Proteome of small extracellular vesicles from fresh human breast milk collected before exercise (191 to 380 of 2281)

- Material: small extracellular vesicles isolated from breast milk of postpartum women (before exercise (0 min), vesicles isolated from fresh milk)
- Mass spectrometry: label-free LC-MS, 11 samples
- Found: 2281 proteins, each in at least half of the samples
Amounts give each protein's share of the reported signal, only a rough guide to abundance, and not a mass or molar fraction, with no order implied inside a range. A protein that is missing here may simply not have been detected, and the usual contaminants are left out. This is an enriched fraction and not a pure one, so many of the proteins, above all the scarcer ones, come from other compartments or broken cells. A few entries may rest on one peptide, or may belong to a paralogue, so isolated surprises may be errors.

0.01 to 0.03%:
ABHD14B: annotated in: cytoplasm and nucleus; ACACB: annotated in: mitochondrion; ACAT2: annotated in: cytoplasm and cytosol; ACE: annotated in: cell membrane and cytoplasm; ACLY: annotated in: cytoplasm and cytosol; ACSL1: annotated in: mitochondrion and peroxisome; ACSS2: annotated in: cytoplasm and cytosol; ACTG1: annotated in: cytoplasm and cytoskeleton; ACTR2: annotated in: cytoplasm and cytoskeleton; ACTR3: annotated in: cytoplasm and cytoskeleton; ADAM10: annotated in: cell membrane and Golgi; AK1: annotated in: cytoplasm; ALB: annotated in: secreted; ALDH1A1: annotated in: cytoplasm and cytosol; ALDH1A3: annotated in: cytoplasm; ALDH7A1: annotated in: cytoplasm and cytosol; AMY1B: annotated in: secreted; ANXA4: annotated in: zymogen granule membrane; ANXA7; APRT: annotated in: cytoplasm.
ARF6: annotated in: cytoplasm and cytosol; ARPC1B: annotated in: cytoplasm and cytoskeleton; ARPC2: annotated in: cytoplasm and cytoskeleton; ARPC4: annotated in: cytoplasm and cytoskeleton; ATP13A4: annotated in: early endosome membrane and late endosome membrane; B2M: annotated in: secreted and cell surface; BLVRB: annotated in: cytoplasm; CA6: annotated in: secreted; CALB2: annotated in: synapse and cell projection; CALR: annotated in: endoplasmic reticulum and cytoplasm; CAP1: annotated in: cell membrane; CAPG: annotated in: nucleus and cytoplasm; CAPN1: annotated in: cytoplasm and cell membrane; CAPN7: annotated in: nucleus; CAPZA1: annotated in: cytoplasm and cytoskeleton; CD63: annotated in: cell membrane and lysosome; CDK17; CES3: annotated in: endoplasmic reticulum; CES4A: annotated in: secreted; CHID1: annotated in: secreted and lysosome.
CHMP1A: annotated in: cytoplasm and endosome membrane; CHMP5: annotated in: cytoplasm and cytosol; CLTC: annotated in: cytoplasmic vesicle membrane and membrane; COBLL1; CORO1B: annotated in: cytoplasm and cytoskeleton; CPNE3: annotated in: nucleus and cytoplasm; CRABP2: annotated in: cytoplasm and endoplasmic reticulum; CRIP2; CRISPLD1: annotated in: secreted; CTTN: annotated in: cytoplasm and cytoskeleton; CXCL17: annotated in: secreted; CYBRD1: annotated in: cell membrane and apical cell membrane; DAAM1: annotated in: cytoplasm and cytoskeleton; DBI: annotated in: endoplasmic reticulum and Golgi; DDAH1; DNAJC3: annotated in: endoplasmic reticulum; DPYSL3: annotated in: cytoplasm and cell projection; DSTN; EFR3A: annotated in: cell membrane and cytoplasm; EIF4A1: annotated in: cytoplasm and perinuclear region.
EIF5A: annotated in: cytoplasm and nucleus; ENTPD3: annotated in: cell membrane; F2: annotated in: secreted and extracellular space; FAM83F: annotated in: cell membrane; FBP1; FDPS: annotated in: cytoplasm; FLOT1: annotated in: cell membrane and endosome; FLOT2: annotated in: cell membrane and membrane; GFUS; GMDS; GMPPB: annotated in: cytoplasm; GNAQ: annotated in: cell membrane and Golgi; GNAS: annotated in: cell membrane and apical cell membrane; GPI: annotated in: cytoplasm and secreted; GPRC5C: annotated in: cell membrane and cytoplasmic vesicle membrane; GPX3: annotated in: secreted; GPX4: annotated in: mitochondrion and cytoplasm; GREM2: annotated in: secreted; GSN: annotated in: cytoplasm and cytoskeleton; GSS.
HEBP1: annotated in: cytoplasm; HLA-A: annotated in: cell membrane and endoplasmic reticulum; HLA-B: annotated in: cell membrane and endoplasmic reticulum; HSP90AB1: annotated in: cytoplasm and melanosome; HSP90B1: annotated in: endoplasmic reticulum and sarcoplasmic reticulum lumen; ICAM1: annotated in: membrane; IGFBP3: annotated in: secreted and nucleus; IST1: annotated in: cytoplasmic vesicle and cytoplasm; ITCH: annotated in: cell membrane and cytoplasm; LASP1: annotated in: cytoplasm and cell cortex; LCP1: annotated in: cytoplasm and cytoskeleton; LRATD2; MARCKS: annotated in: cell membrane and cytoplasm; MIF: annotated in: secreted and cytoplasm; MRC1: annotated in: endosome membrane and cell membrane; MTHFD1: annotated in: cytoplasm; MVP: annotated in: cytoplasm and nucleus; NAPA: annotated in: cell membrane; NAPG: annotated in: membrane and Golgi; NCKAP1: annotated in: cell membrane and cell projection.
NME1: annotated in: cytoplasm and nucleus; NME2: annotated in: cytoplasm and cell projection; OLAH: annotated in: cytoplasm and cytosol; Immunoglobulin kappa light chain (P0DOX7): annotated in: secreted and cell membrane; PALS1: annotated in: Golgi and cell membrane; PATJ: annotated in: cell junction and tight junction; PCSK6: annotated in: secreted and endoplasmic reticulum; PDCD10: annotated in: cytoplasm and Golgi; PDZK1IP1: annotated in: apical cell membrane; PHGDH; PI4KA: annotated in: cytoplasm and cell membrane; PKP3: annotated in: nucleus and cell junction; PLCB3: annotated in: cytoplasm and membrane; PLOD1: annotated in: rough endoplasmic reticulum membrane; PNP: annotated in: cytoplasm; PPA1: annotated in: cytoplasm; PPIB: annotated in: virion and endoplasmic reticulum; PPL: annotated in: cell junction and desmosome; PRDX2: annotated in: cytoplasm; PROM1: annotated in: apical cell membrane and cell projection.
PRPS2; PRSS8: annotated in: cell membrane and secreted; PTBP1: annotated in: nucleus; PTGR1: annotated in: cytoplasm; PXDN: annotated in: secreted and extracellular space; PYGB; QSOX1: annotated in: Golgi and secreted; RAB10: annotated in: cytoplasmic vesicle membrane and Golgi; RAB14: annotated in: recycling endosome and early endosome membrane; RAB2A: annotated in: endoplasmic reticulum and melanosome; RAB5A: annotated in: cell membrane and early endosome membrane; RAB5B: annotated in: cell membrane and early endosome membrane; RAB5C: annotated in: cell membrane and early endosome membrane; RAB8A: annotated in: cell membrane and Golgi; RAD23B: annotated in: nucleus and cytoplasm; RPS13: annotated in: cytoplasm and nucleus; RPS18: annotated in: cytoplasm; RPS23: annotated in: cytoplasm and cytosol; RPS3: annotated in: cytoplasm and nucleus; RPS3A: annotated in: cytoplasm and nucleus.
RPS4X: annotated in: cytoplasm and nucleus; RPS6KA1: annotated in: nucleus and cytoplasm; RRAS: annotated in: cell membrane; RRBP1: annotated in: endoplasmic reticulum; S100A16: annotated in: nucleus and nucleolus; SAR1A: annotated in: endoplasmic reticulum and Golgi; SARG: annotated in: cytoplasm; SCARB1: annotated in: cell membrane and membrane; SCP2: annotated in: peroxisome and cytoplasm; SELENOP: annotated in: secreted; SERPINA5: annotated in: secreted and extracellular space; SH3BP4: annotated in: membrane and clathrin-coated pit; SHMT1: annotated in: cytoplasm; SIRPA: annotated in: membrane; SLC15A2: annotated in: apical cell membrane and cytoplasmic vesicle; SLC3A2: annotated in: apical cell membrane and cell membrane; SLC5A1: annotated in: apical cell membrane; SND1: annotated in: cytoplasm and nucleus; SPINT1: annotated in: secreted and cytoplasm; SPTAN1: annotated in: cytoplasm and cytoskeleton.
SPTBN1: annotated in: cytoplasm and cytoskeleton; STK24: annotated in: cytoplasm and nucleus; STK3: annotated in: cytoplasm and nucleus; STXBP1: annotated in: cytoplasm and cytosol; SUMF2: annotated in: endoplasmic reticulum; TACSTD2: annotated in: membrane; TAGLN2; TAOK3: annotated in: cytoplasm and cell membrane; TARS1: annotated in: cytoplasm; TC2N: annotated in: nucleus; TLN1: annotated in: cell projection and ruffle membrane; TMC4: annotated in: membrane; TMC5: annotated in: membrane; TMED10: annotated in: endoplasmic reticulum and Golgi; TOM1: annotated in: cytoplasm and endosome membrane; TPM1: annotated in: cytoplasm and cytoskeleton; TPM3: annotated in: cytoplasm and cytoskeleton; TPT1: annotated in: cytoplasm; TUBA1A: annotated in: cytoplasm and cytoskeleton; TUBB: annotated in: cytoplasm and cytoskeleton.
TXN: annotated in: nucleus and cytoplasm; UBA1: annotated in: cytoplasm and mitochondrion; VCP: annotated in: cytoplasm and cytosol; VPS4A: annotated in: late endosome membrane and midbody; VTA1: annotated in: cytoplasm and endosome membrane; WARS1: annotated in: cytoplasm; WBP2: annotated in: cytoplasm and nucleus; YES1: annotated in: cell membrane and cytoplasm; YKT6: annotated in: cytoplasm and cytosol; YWHAG: annotated in: cytoplasm and cytosol.